galU UTP--glucose-1-phosphate uridylyltransferase in Klebsiella pneumoniae [A6TAK9]

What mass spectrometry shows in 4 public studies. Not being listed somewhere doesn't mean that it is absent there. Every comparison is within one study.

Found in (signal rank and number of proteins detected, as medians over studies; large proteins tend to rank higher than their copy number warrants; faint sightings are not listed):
  cultured cells; no. 160 of 1700 (3 studies, 62 to 320)
  macrophages (Mus musculus with Cryptococcus neoformans with Klebsiella pneumoniae); no. 2400 of 5800 (1 study)
  macrophages (Mus musculus with Klebsiella pneumoniae); no. 4400 of 6400 (1 study)